Uncharacterized protein C1orf198 homolog (2310022B05Rik), Mus musculus [Q8C3W1]

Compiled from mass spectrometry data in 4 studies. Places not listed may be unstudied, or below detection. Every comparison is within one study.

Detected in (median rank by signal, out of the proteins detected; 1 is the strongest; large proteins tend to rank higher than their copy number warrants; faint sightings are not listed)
• ML-1 cells [no. 3900 of 7000 (1 study)]

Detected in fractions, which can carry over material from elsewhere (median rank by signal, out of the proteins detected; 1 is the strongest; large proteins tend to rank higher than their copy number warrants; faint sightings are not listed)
• brain microvessels, microvascular fragments [no. 1700 of 9100 (1 study)]

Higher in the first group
• AAV-XBP1s vs mock AAV, in 18-month-old wild-type mice — hippocampus of mice — 2.4-fold (n=5)

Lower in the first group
• valinomycin with oleic acid vs valinomycin alone — mouse NIH-3T3 fibroblasts — quantified only in Valinomycin (n=3)